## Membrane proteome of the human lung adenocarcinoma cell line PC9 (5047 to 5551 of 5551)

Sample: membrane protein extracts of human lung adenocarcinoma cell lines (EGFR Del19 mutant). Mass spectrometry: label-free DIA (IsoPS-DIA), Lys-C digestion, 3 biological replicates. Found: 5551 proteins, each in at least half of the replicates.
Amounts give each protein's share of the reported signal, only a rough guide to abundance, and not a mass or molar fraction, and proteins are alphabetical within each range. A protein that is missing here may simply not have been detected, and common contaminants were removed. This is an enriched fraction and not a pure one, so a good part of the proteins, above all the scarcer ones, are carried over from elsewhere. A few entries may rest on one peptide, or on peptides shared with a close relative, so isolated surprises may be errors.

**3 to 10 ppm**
ABCA13 (ATP-binding cassette sub-family A member 13); ABCA8 (ABC-type organic anion transporter ABCA8); ACSM4 (Acyl-coenzyme A synthetase ACSM4, mitochondrial); ADA (Adenosine deaminase); AKR7A2 (Aflatoxin B1 aldehyde reductase member 2); ANGEL1 (Protein angel homolog 1); AP4M1 (AP-4 complex subunit mu-1); ARFGAP3 (ADP-ribosylation factor GTPase-activating protein 3); ARHGAP18 (Rho GTPase-activating protein 18); ARHGAP5 (Rho GTPase-activating protein 5); ARHGEF12 (Rho guanine nucleotide exchange factor 12); ARHGEF40 (Rho guanine nucleotide exchange factor 40); ARSB (Arylsulfatase B); ASH2L (Set1/Ash2 histone methyltransferase complex subunit ASH2); ASNS (Asparagine synthetase [glutamine-hydrolyzing]); ATP2B3 (Plasma membrane calcium-transporting ATPase 3); ATP6V1G1 (V-type proton ATPase subunit G 1); ATRX (Transcriptional regulator ATRX); B4GALT3 (Beta-1,4-galactosyltransferase 3).
B4GALT6 (Beta-1,4-galactosyltransferase 6); BAIAP3 (BAI1-associated protein 3); BTF3L4 (Transcription factor BTF3 homolog 4); BTN3A1 (Butyrophilin subfamily 3 member A1); BUD31 (Protein BUD31 homolog); CBX5 (Chromobox protein homolog 5); CCDC126 (Coiled-coil domain-containing protein 126); CCDC88A (Girdin); CD22 (B-cell receptor CD22); CD2BP2 (CD2 antigen cytoplasmic tail-binding protein 2); CDK5RAP2 (CDK5 regulatory subunit-associated protein 2); CEP131 (Centrosomal protein of 131 kDa); CETN2 (Centrin-2); CHAF1A (Chromatin assembly factor 1 subunit A); CHAF1B (Chromatin assembly factor 1 subunit B); CHD2 (Chromodomain-helicase-DNA-binding protein 2); CHEK1 (Serine/threonine-protein kinase Chk1); CMTR1 (Cap-specific mRNA (nucleoside-2'-O-)-methyltransferase 1); CNK3/IPCEF1/CNKSR3 (CNK3/IPCEF1 fusion protein).
COG3 (Conserved oligomeric Golgi complex subunit 3); COG6 (Conserved oligomeric Golgi complex subunit 6); COMMD1 (COMM domain-containing protein 1); CRYBG3 (Very large A-kinase anchor protein); CSGALNACT2 (Chondroitin sulfate N-acetylgalactosaminyltransferase 2); CTSL (Procathepsin L); CUL7 (Cullin-7); CWF19L1 (CWF19-like protein 1); CYP24A1 (1,25-dihydroxyvitamin D(3) 24-hydroxylase, mitochondrial); DENND10 (DENN domain-containing protein 10); DOCK6 (Dedicator of cytokinesis protein 6); DOLPP1 (Dolichyldiphosphatase 1); DOP1B (Protein DOP1B); DPYSL2 (Dihydropyrimidinase-related protein 2); DSTYK (Dual serine/threonine and tyrosine protein kinase); DTD1 (D-aminoacyl-tRNA deacylase 1); DTX3L (E3 ubiquitin-protein ligase DTX3L); EFNA1 (Ephrin-A1); EIF4B (Eukaryotic translation initiation factor 4B).
ENTPD4 (Ectonucleoside triphosphate diphosphohydrolase 4); EPB42 (Protein 4.2); EXT1 (Exostosin-1); FAM120B (Constitutive coactivator of peroxisome proliferator-activated receptor gamma); FAM83F (Protein FAM83F); FRRS1 (Ferric-chelate reductase 1); FXR2 (RNA-binding protein FXR2); GABRA5 (Gamma-aminobutyric acid receptor subunit alpha-5); GALNT5 (Polypeptide N-acetylgalactosaminyltransferase 5); GCA (Grancalcin); GLT8D1 (Glycosyltransferase 8 domain-containing protein 1); GTF2F2 (General transcription factor IIF subunit 2); HAUS2 (HAUS augmin-like complex subunit 2); HPGD (15-hydroxyprostaglandin dehydrogenase [NAD(+)]); HPSE (Heparanase); HSPA14 (Heat shock 70 kDa protein 14); ICA1 (Islet cell autoantigen 1); IFITM1/IFITM3/IFITM2 (Interferon-induced transmembrane protein 1); IFT140 (Intraflagellar transport protein 140 homolog).
INPP4B (Inositol polyphosphate 4-phosphatase type II); INPP5K (Inositol polyphosphate 5-phosphatase K); INTS6 (Integrator complex subunit 6); IPO11 (Importin-11); IQCH (IQ domain-containing protein H); ISG15 (Ubiquitin-like protein ISG15); ISYNA1 (Inositol-3-phosphate synthase 1); KIF21A (Kinesin-like protein KIF21A); KLK5 (Kallikrein-5); LDAH (Lipid droplet-associated hydrolase); LRP4 (Low-density lipoprotein receptor-related protein 4); LSM6 (U6 snRNA-associated Sm-like protein LSm6); MAP1S (Microtubule-associated protein 1S); MB21D2 (Nucleotidyltransferase MB21D2); MBD2 (Methyl-CpG-binding domain protein 2); MCOLN3 (Mucolipin-3); MFSD14A (Hippocampus abundant transcript 1 protein); MORC3 (MORC family CW-type zinc finger protein 3); MOV10 (Helicase MOV-10).
MPC1 (Mitochondrial pyruvate carrier 1); MYO1G (Unconventional myosin-Ig); MYORG (Myogenesis-regulating glycosidase); NAA25 (N-alpha-acetyltransferase 25, NatB auxiliary subunit); NBEAL1 (Neurobeachin-like protein 1); NCK1 (SH2/SH3 adapter protein NCK1); NEMF (Ribosome quality control complex subunit NEMF); NEO1 (Neogenin); NEXN (Nexilin); NOS1AP (Carboxyl-terminal PDZ ligand of neuronal nitric oxide synthase protein); NRK (Nik-related protein kinase); NSUN5P2 (Putative methyltransferase NSUN5C); NUDT9 (ADP-ribose pyrophosphatase, mitochondrial); NUP50 (Nuclear pore complex protein Nup50); OPTN (Optineurin); OSTF1 (Osteoclast-stimulating factor 1); OTUD7B (OTU domain-containing protein 7B); P3H3 (Prolyl 3-hydroxylase 3); P4HTM (Transmembrane prolyl 4-hydroxylase).
PCDHA4 (Protocadherin alpha-4); PCDHB11 (Protocadherin beta-11); PCDHB2 (Protocadherin beta-2); PDCL3 (Phosducin-like protein 3); PDE2A (cGMP-dependent 3',5'-cyclic phosphodiesterase); PET117 (Protein PET117 homolog, mitochondrial); PEX12 (Peroxisome assembly protein 12); PFAS (Phosphoribosylformylglycinamidine synthase); PGM2L1 (Glucose 1,6-bisphosphate synthase); PI4KB (Phosphatidylinositol 4-kinase beta); PIGR (Polymeric immunoglobulin receptor); PIK3R2 (Phosphatidylinositol 3-kinase regulatory subunit beta); PLA2G4A (Cytosolic phospholipase A2); PLEKHA6 (Pleckstrin homology domain-containing family A member 6); PNPLA4 (Patatin-like phospholipase domain-containing protein 4); PNPO (Pyridoxine-5'-phosphate oxidase); POGLUT2 (Protein O-glucosyltransferase 2); POLA1 (DNA polymerase alpha catalytic subunit); POLR2J/POLR2J2/POLR2J3 (DNA-directed RNA polymerase II subunit RPB11-a).
POLR3A (DNA-directed RNA polymerase III subunit RPC1); PPM1H (Protein phosphatase 1H); PPP1R9A (Neurabin-1); PPWD1 (Peptidylprolyl isomerase domain and WD repeat-containing protein 1); PRKAB1 (5'-AMP-activated protein kinase subunit beta-1); PTMA (Prothymosin alpha); PTPRB (Receptor-type tyrosine-protein phosphatase beta); RAB37 (Ras-related protein Rab-37); RALGAPA2 (Ral GTPase-activating protein subunit alpha-2); RANBP3 (Ran-binding protein 3); RBM15 (RNA-binding protein 15); RBM4B/RBM4 (RNA-binding protein 4B); RGPD8/RGPD5 (RANBP2-like and GRIP domain-containing protein 8); RHBDD3 (Rhomboid domain-containing protein 3); RIGI (Antiviral innate immune response receptor RIG-I); RIPK2 (Receptor-interacting serine/threonine-protein kinase 2); RPA3 (Replication protein A 14 kDa subunit); RPS29 (Small ribosomal subunit protein uS14); RPUSD2 (Pseudouridylate synthase RPUSD2).
RTF1 (RNA polymerase-associated protein RTF1 homolog); S1PR3 (Sphingosine 1-phosphate receptor 3); SART3 (Spliceosome associated factor 3, U4/U6 recycling protein); SF3B5 (Splicing factor 3B subunit 5); SFXN2 (Sideroflexin-2); SH3BGRL2 (SH3 domain-binding glutamic acid-rich-like protein 2); SLC16A10 (Monocarboxylate transporter 10); SLC16A4 (Monocarboxylate transporter 5); SLFN11 (Schlafen family member 11); SMARCAL1 (SWI/SNF-related matrix-associated actin-dependent regulator of chromatin subfamily A-like protein 1); SMC6 (Structural maintenance of chromosomes protein 6); SMG8 (Nonsense-mediated mRNA decay factor SMG8); SNN (Stannin); SNX11 (Sorting nexin-11); SOS2 (Son of sevenless homolog 2); SPEN (Msx2-interacting protein); SRSF4 (Serine/arginine-rich splicing factor 4); STAT2 (Signal transducer and activator of transcription 2); STK11 (Serine/threonine-protein kinase STK11).
STK39 (STE20/SPS1-related proline-alanine-rich protein kinase); SULT2B1 (Sulfotransferase 2B1); SYT17 (Synaptotagmin-17); TAF6L (TAF6-like RNA polymerase II p300/CBP-associated factor-associated factor 65 kDa subunit 6L); TARBP2 (RISC-loading complex subunit TARBP2); THBD (Thrombomodulin); TMBIM1 (Protein lifeguard 3); TMEM201 (Transmembrane protein 201); TMEM233 (Transmembrane protein 233); TMEM30B (Cell cycle control protein 50B); TMTC4 (Protein O-mannosyl-transferase TMTC4); TRMT2A (tRNA (uracil-5-)-methyltransferase homolog A); TRUB1 (Pseudouridylate synthase TRUB1); TSC1 (Hamartin); TTC39A (Tetratricopeptide repeat protein 39A); TTF2 (Transcription termination factor 2); UBR7 (Putative E3 ubiquitin-protein ligase UBR7); UQCR10 (Cytochrome b-c1 complex subunit 9); USP30 (Ubiquitin carboxyl-terminal hydrolase 30).
VPS13D (Intermembrane lipid transfer protein VPS13D); VPS33A (Vacuolar protein sorting-associated protein 33A); VPS54 (Vacuolar protein sorting-associated protein 54); WAPL (Wings apart-like protein homolog); WDR75 (WD repeat-containing protein 75); YTHDF1 (YTH domain-containing family protein 1); ZC3H18 (Zinc finger CCCH domain-containing protein 18); ZZEF1 (Zinc finger ZZ-type and EF-hand domain-containing protein 1).

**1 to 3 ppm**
AAMP (Angio-associated migratory cell protein); ACE2 (Angiotensin-converting enzyme 2); ACP6 (Lysophosphatidic acid phosphatase type 6); ACSF3 (Malonate--CoA ligase ACSF3, mitochondrial); ACTL6A (Actin-like protein 6A); ADAM28 (Disintegrin and metalloproteinase domain-containing protein 28); ADO (2-aminoethanethiol dioxygenase); AFAP1L2 (Actin filament-associated protein 1-like 2).
AKR1A1 (Aldo-keto reductase family 1 member A1); ALS2 (Alsin); ANKMY2 (Ankyrin repeat and MYND domain-containing protein 2); AP5M1 (AP-5 complex subunit mu-1); AREG (Amphiregulin); ARG2 (Arginase-2, mitochondrial); ARHGEF11 (Rho guanine nucleotide exchange factor 11); ARID1A (AT-rich interactive domain-containing protein 1A).
ARMCX1 (Armadillo repeat-containing X-linked protein 1); ARMCX2 (Armadillo repeat-containing X-linked protein 2); ARRB1 (Beta-arrestin-1); ARSL (Arylsulfatase L); ATG2A (Autophagy-related protein 2 homolog A); ATP2C2 (Calcium-transporting ATPase type 2C member 2); BAX (Apoptosis regulator BAX); BAZ2A (Bromodomain adjacent to zinc finger domain protein 2A).
BRD2 (Bromodomain-containing protein 2); BRD8 (Bromodomain-containing protein 8); BST2 (Bone marrow stromal antigen 2); BTAF1 (TATA-binding protein-associated factor 172); CACFD1 (Calcium channel flower homolog); CACHD1 (VWFA and cache domain-containing protein 1); CACTIN (Splicing factor Cactin); CALB2 (Calretinin).
CALCRL (Calcitonin gene-related peptide type 1 receptor); CAMSAP2 (Calmodulin-regulated spectrin-associated protein 2); CASP2 (Caspase-2); CCDC50 (Coiled-coil domain-containing protein 50); CCNT2 (Cyclin-T2); CDCA8 (Borealin); CDH5 (Cadherin-5); CEP128 (Centrosomal protein of 128 kDa).
CEP170B (Centrosomal protein of 170 kDa protein B); CERT1 (Ceramide transfer protein); CHSY3 (Chondroitin sulfate synthase 3); CHTF18 (Chromosome transmission fidelity protein 18 homolog); CHUK (Inhibitor of nuclear factor kappa-B kinase subunit alpha); CIRBP (Cold-inducible RNA-binding protein); CLCN6 (H(+)/Cl(-) exchange transporter 6); CLEC7A (C-type lectin domain family 7 member A).
COBLL1 (Cordon-bleu protein-like 1); COL5A1 (Collagen alpha-1(V) chain); COPS7B (COP9 signalosome complex subunit 7b); CP (Ceruloplasmin); CRIP2 (Cysteine-rich protein 2); CRYZ (Quinone oxidoreductase); CRYZL1 (Quinone oxidoreductase-like protein 1); CTDSP2 (Carboxy-terminal domain RNA polymerase II polypeptide A small phosphatase 2).
DCK (Deoxycytidine kinase); DCLK1 (Serine/threonine-protein kinase DCLK1); DGKD (Diacylglycerol kinase delta); DHRS2 (Dehydrogenase/reductase SDR family member 2, mitochondrial); DHX36 (ATP-dependent DNA/RNA helicase DHX36); DOCK1 (Dedicator of cytokinesis protein 1); DPP10 (Inactive dipeptidyl peptidase 10); DYRK1A (Dual specificity tyrosine-phosphorylation-regulated kinase 1A).
EDNRA (Endothelin-1 receptor); ELOA (Elongin-A); ENG (Endoglin); ENOPH1 (Enolase-phosphatase E1); ENPP3 (Ectonucleotide pyrophosphatase/phosphodiesterase family member 3); EPDR1 (Mammalian ependymin-related protein 1); FAHD2B/FAHD2A (Oxaloacetate tautomerase FAHD2B, mitochondrial); FAM133B/FAM133A (Protein FAM133B).
FAM171B (Protein FAM171B); FBXO3 (F-box only protein 3); FBXO30 (F-box only protein 30); FGD1 (FYVE, RhoGEF and PH domain-containing protein 1); FHIP1B (FHF complex subunit HOOK-interacting protein 1B); GALE (UDP-glucose 4-epimerase); GASK1B (Golgi-associated kinase 1B); GCNT4 (Beta-1,3-galactosyl-O-glycosyl-glycoprotein beta-1,6-N-acetylglucosaminyltransferase 4).
GNPTG (N-acetylglucosamine-1-phosphotransferase subunit gamma); GRB2 (Growth factor receptor-bound protein 2); GSDME (Gasdermin-E); HELZ2 (3'-5' exoribonuclease HELZ2); HMGA2 (High mobility group protein HMGI-C); HMGCR (3-hydroxy-3-methylglutaryl-coenzyme A reductase); HMGN1 (Non-histone chromosomal protein HMG-14); HSPA12A (Heat shock 70 kDa protein 12A).
IFT56 (Intraflagellar transport protein 56); IL17RA (Interleukin-17 receptor A); IMUP (Immortalization up-regulated protein); INO80 (Chromatin-remodeling ATPase INO80); KDELR2 (ER lumen protein-retaining receptor 2); KIF15 (Kinesin-like protein KIF15); KIF3B (Kinesin-like protein KIF3B); KIFAP3 (Kinesin-associated protein 3).
KLHL7 (Kelch-like protein 7); LIG3 (DNA ligase 3); LRP10 (Low-density lipoprotein receptor-related protein 10); MAN2B2 (Epididymis-specific alpha-mannosidase); MAP1A (Microtubule-associated protein 1A); MBD1 (Methyl-CpG-binding domain protein 1); MDFI (MyoD family inhibitor); MECP2 (Methyl-CpG-binding protein 2).
MEGF8 (Multiple epidermal growth factor-like domains protein 8); MEN1 (Menin); MERTK (Tyrosine-protein kinase Mer); MFSD4B (Sodium-dependent glucose transporter 1); MLKL (Mixed lineage kinase domain-like protein); MLYCD (Malonyl-CoA decarboxylase, mitochondrial); MNAT1 (CDK-activating kinase assembly factor MAT1); MORF4L1 (Mortality factor 4-like protein 1).
MOSPD3 (Motile sperm domain-containing protein 3); MPHOSPH10 (U3 small nucleolar ribonucleoprotein protein MPP10); MPPE1 (Metallophosphoesterase 1); MRAS (Ras-related protein M-Ras); MRPL48 (Large ribosomal subunit protein mL48); MTA1 (Metastasis-associated protein MTA1); MTRES1 (Mitochondrial transcription rescue factor 1); MX1 (Interferon-induced GTP-binding protein Mx1).
MYL6B (Myosin light chain 6B); NAGA (Alpha-N-acetylgalactosaminidase); NBN (Nibrin); NCOR2 (Nuclear receptor corepressor 2); NDE1 (Nuclear distribution protein nudE homolog 1); NEK6 (Serine/threonine-protein kinase Nek6); NGEF (Ephexin-1); NHLRC2 (NHL repeat-containing protein 2).
NKTR (NK-tumor recognition protein); NLGN4X/NLGN4Y (Neuroligin-4, X-linked); NOL8 (Nucleolar protein 8); NRBF2 (Nuclear receptor-binding factor 2); NUP35 (Nucleoporin NUP35); NXPE3 (NXPE family member 3); P2RY6 (P2Y purinoceptor 6); PARP9 (Protein mono-ADP-ribosyltransferase PARP9).
PAXIP1 (PAX-interacting protein 1); PCMT1 (Protein-L-isoaspartate(D-aspartate) O-methyltransferase); PDCD4 (Programmed cell death protein 4); PEX11A (Peroxisomal membrane protein 11A); PFDN5 (Prefoldin subunit 5); PGAP1 (GPI inositol-deacylase); PGP (Glycerol-3-phosphate phosphatase); PHF6 (PHD finger protein 6).
PHKG2 (Phosphorylase b kinase gamma catalytic chain, liver/testis isoform); PIP5K1C (Phosphatidylinositol 4-phosphate 5-kinase type-1 gamma); PLEKHG1 (Pleckstrin homology domain-containing family G member 1); PLPP5 (Phospholipid phosphatase 5); PNISR (Arginine/serine-rich protein PNISR); PNP (Purine nucleoside phosphorylase); POF1B (Protein POF1B); POFUT2 (GDP-fucose protein O-fucosyltransferase 2).
POP4 (Ribonuclease P protein subunit p29); PPIG (Peptidyl-prolyl cis-trans isomerase G); PPIL3 (Peptidyl-prolyl cis-trans isomerase-like 3); PPP1R21 (Protein phosphatase 1 regulatory subunit 21); PPP4C (Serine/threonine-protein phosphatase 4 catalytic subunit); PYROXD1 (Pyridine nucleotide-disulfide oxidoreductase domain-containing protein 1); RAB36 (Ras-related protein Rab-36); RAB3A (Ras-related protein Rab-3A).
RAB3B (Ras-related protein Rab-3B); RAB6B (Ras-related protein Rab-6B); RALGAPA1 (Ral GTPase-activating protein subunit alpha-1); RAP1GAP (Rap1 GTPase-activating protein 1); REPIN1 (DNA-binding protein REPIN1); RNFT2 (E3 ubiquitin-protein ligase RNFT2); RPA2 (Replication protein A 32 kDa subunit); RPP38 (Ribonuclease P protein subunit p38).
RRP9 (U3 small nucleolar RNA-interacting protein 2); SAE1 (SUMO-activating enzyme subunit 1); SAMD9 (Sterile alpha motif domain-containing protein 9); SAYSD1 (SAYSvFN domain-containing protein 1); SCARA3 (Scavenger receptor class A member 3); SCEL (Sciellin); SCN1B (Sodium channel regulatory subunit beta-1); SCRN1 (Secernin-1).
SDR16C5 (Epidermal retinol dehydrogenase 2); SERINC2 (Serine incorporator 2); SERPINB6 (Serpin B6); SETD1A (Histone-lysine N-methyltransferase SETD1A); SFXN5 (Sideroflexin-5); SGCE (Epsilon-sarcoglycan); SIPA1 (Signal-induced proliferation-associated protein 1); SLC25A36 (Solute carrier family 25 member 36).
SLC2A13 (Proton myo-inositol cotransporter); SLC41A2 (Solute carrier family 41 member 2); SLC51B (Organic solute transporter subunit beta); SMARCA2 (SWI/SNF-related matrix-associated actin-dependent regulator of chromatin subfamily A member 2); SMC1B (Structural maintenance of chromosomes protein 1B); SMPD1 (Sphingomyelin phosphodiesterase); SPIRE1 (Protein spire homolog 1); SPRING1 (SREBP regulating gene protein).
SPTB (Spectrin beta chain, erythrocytic); SRD5A1 (3-oxo-5-alpha-steroid 4-dehydrogenase 1); SSBP2/SSBP4/SSBP3 (Single-stranded DNA-binding protein 2); ST6GAL2 (Beta-galactoside alpha-2,6-sialyltransferase 2); STX1A (Syntaxin-1A); SUSD2 (Sushi domain-containing protein 2); SUSD5 (Sushi domain-containing protein 5); SYNJ1 (Synaptojanin-1).
SYTL1 (Synaptotagmin-like protein 1); TAF9B (Transcription initiation factor TFIID subunit 9B); TATDN1 (Deoxyribonuclease TATDN1); TBC1D8B (TBC1 domain family member 8B); TBXAS1 (Thromboxane-A synthase); TCTN3 (Tectonic-3); TEAD1/TEAD4/TEAD2/… (Transcriptional enhancer factor TEF-1); TGFBRAP1 (Transforming growth factor-beta receptor-associated protein 1).
THOP1 (Thimet oligopeptidase); TIMM22 (Mitochondrial import inner membrane translocase subunit Tim22); TIMP2 (Metalloproteinase inhibitor 2); TM2D3 (TM2 domain-containing protein 3); TMC4 (Voltage-gated chloride channel TMC4); TMEM123 (Porimin); TMEM134 (Transmembrane protein 134); TMEM30CP (Cell cycle control protein 50C).
TMPRSS2 (Transmembrane protease serine 2); TMT1B (Thiol S-methyltransferase TMT1B); TNS4 (Tensin-4); TOM1L1 (TOM1-like protein 1); TPM2 (Tropomyosin beta chain); TRIM24 (Transcription intermediary factor 1-alpha); TRIM5 (Tripartite motif-containing protein 5); TRIM65 (E3 ubiquitin-protein ligase TRIM65).
TSNAX (Translin-associated protein X); TTC39B (Tetratricopeptide repeat protein 39B); TTC4 (Tetratricopeptide repeat protein 4); TUBGCP5 (Gamma-tubulin complex component 5); UBE2C (Ubiquitin-conjugating enzyme E2 C); UHRF1 (E3 ubiquitin-protein ligase UHRF1); UMODL1 (Uromodulin-like 1); UNG (Uracil-DNA glycosylase).
USP15 (Ubiquitin carboxyl-terminal hydrolase 15); USP36 (Ubiquitin carboxyl-terminal hydrolase 36); VEZF1 (Vascular endothelial zinc finger 1); VTCN1 (V-set domain-containing T-cell activation inhibitor 1); WASF1 (Actin-binding protein WASF1); WDR33 (pre-mRNA 3' end processing protein WDR33); YEATS4 (YEATS domain-containing protein 4); YTHDC2 (3'-5' RNA helicase YTHDC2).
ZC3H14 (Zinc finger CCCH domain-containing protein 14); ZC3H4 (Zinc finger CCCH domain-containing protein 4); ZYX (Zyxin).

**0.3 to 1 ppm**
ADGRG2 (Adhesion G-protein coupled receptor G2); AP1S2 (AP-1 complex subunit sigma-2); ARAP2 (Arf-GAP with Rho-GAP domain, ANK repeat and PH domain-containing protein 2); ARHGEF3 (Rho guanine nucleotide exchange factor 3); ATOSA (Atos homolog protein A); BCAS2 (Pre-mRNA-splicing factor SPF27); C17orf99 (Protein IL-40); CLIC2 (Chloride intracellular channel protein 2); COMMD8 (COMM domain-containing protein 8); DAND5 (DAN domain family member 5); DICER1 (Endoribonuclease Dicer); ERLN (Endoregulin); EVA1C (Protein eva-1 homolog C); FCGBP (IgGFc-binding protein); FN3KRP (Ketosamine-3-kinase); FOSL2 (Fos-related antigen 2); GPR87 (G-protein coupled receptor 87); HPF1 (Histone PARylation factor 1); HSD11B2 (11-beta-hydroxysteroid dehydrogenase type 2); IFNAR2 (Interferon alpha/beta receptor 2); IL31RA (Interleukin-31 receptor subunit alpha); INPP1 (Inositol polyphosphate 1-phosphatase).
LRRC41 (Leucine-rich repeat-containing protein 41); MAPK7 (Mitogen-activated protein kinase 7); MAPRE2 (Microtubule-associated protein RP/EB family member 2); MBNL2 (Muscleblind-like protein 2); MBP (Myelin basic protein); METTL1 (tRNA (guanine-N(7)-)-methyltransferase); MOXD1 (DBH-like monooxygenase protein 1); MUC5B (Mucin-5B); NAALAD2 (N-acetylated-alpha-linked acidic dipeptidase 2); NAE1 (NEDD8-activating enzyme E1 regulatory subunit); NAT1 (Arylamine N-acetyltransferase 1); NPEPL1 (Probable aminopeptidase NPEPL1); NPNT (Nephronectin); NUFIP2 (FMR1-interacting protein NUFIP2); PCDH9 (Protocadherin-9); PCIF1 (mRNA (2'-O-methyladenosine-N(6)-)-methyltransferase); PECAM1 (Platelet endothelial cell adhesion molecule); PNPLA2 (Patatin-like phospholipase domain-containing protein 2); PRKCZ (Protein kinase C zeta type); PTPN14 (Tyrosine-protein phosphatase non-receptor type 14); PYM1 (Partner of Y14 and mago); RAB11FIP5 (Rab11 family-interacting protein 5).
RBKS (Ribokinase); RFNG (Beta-1,3-N-acetylglucosaminyltransferase radical fringe); RSL24D1 (Probable ribosome biogenesis protein RLP24); RTTN (Rotatin); SCAF11 (Protein SCAF11); SEC14L3 (SEC14-like protein 3); SEMA4G (Semaphorin-4G); SEPTIN8 (Septin-8); TMEM127 (Transmembrane protein 127); TPT1 (Translationally-controlled tumor protein); USP46 (Ubiquitin carboxyl-terminal hydrolase 46).

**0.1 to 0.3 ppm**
AMOTL2 (Angiomotin-like protein 2); ARMC8 (Armadillo repeat-containing protein 8); CNPY2 (Protein canopy homolog 2); FTO (Alpha-ketoglutarate-dependent dioxygenase FTO); GNG7 (Guanine nucleotide-binding protein G(I)/G(S)/G(O) subunit gamma-7); MUC5AC (Mucin-5AC); RPS6KB1 (Ribosomal protein S6 kinase beta-1); SLC39A8 (Metal cation symporter ZIP8); TACC2 (Transforming acidic coiled-coil-containing protein 2).